== Cell metabolites of a Salmonella Typhimurium ridA mutant compared with wild type in minimal medium ==

RidA deaminates reactive enamines such as 2-aminoacrylate, which IlvA forms from serine. In ridA mutants grown in minimal medium, 2-aminoacrylate accumulates and damages pyridoxal 5'-phosphate enzymes, above all serine hydroxymethyltransferase (GlyA). Loss of GlyA activity limits glycine and 5,10-methylenetetrahydrofolate. Here, cell extracts of a ridA null mutant and the wild type, both grown 16 h in minimal medium, were compared by proton NMR.

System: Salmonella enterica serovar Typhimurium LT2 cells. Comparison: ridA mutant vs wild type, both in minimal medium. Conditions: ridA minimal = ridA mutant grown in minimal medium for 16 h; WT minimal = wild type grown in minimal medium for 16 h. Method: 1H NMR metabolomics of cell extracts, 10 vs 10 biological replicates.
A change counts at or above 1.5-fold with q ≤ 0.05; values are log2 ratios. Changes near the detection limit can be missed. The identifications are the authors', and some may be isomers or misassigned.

Of 16 compounds tested, 5 were higher and 2 lower in “ridA minimal” than in “WT minimal”.

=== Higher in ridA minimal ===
Valine: +1.9, q=1e-06; Threonine: +1.6, q=2e-07; N-Acetylputrescine: +0.9, q=0.0009; Phenylalanine: +0.7, q=0.0005; Glutamine: +0.7, q=0.02.

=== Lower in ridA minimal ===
Formic acid: -1.7, q=6e-05; Putrescine: -0.6, q=0.01.

Valine and threonine rise most in the mutant, while formate, a compound tied to the folate one-carbon pool, falls about threefold. The pattern largely disappears when the mutant is given isoleucine, which blocks 2-aminoacrylate formation by IlvA, and glycine reduces it only in part.